Guanylate binding protein (Os02g0307000), Oryza sativa

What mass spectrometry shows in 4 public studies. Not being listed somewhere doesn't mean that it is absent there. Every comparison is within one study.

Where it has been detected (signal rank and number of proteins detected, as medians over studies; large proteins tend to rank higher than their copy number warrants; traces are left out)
shoot (Oryza sativa with Rhizoctonia solani)	#1000 of 4300 (1 study)
shoot	#1000 of 4300 (1 study)
leaf	#3100 of 7500 (3 studies, 1500 to 3800)
seed	#3300 of 6000 (1 study)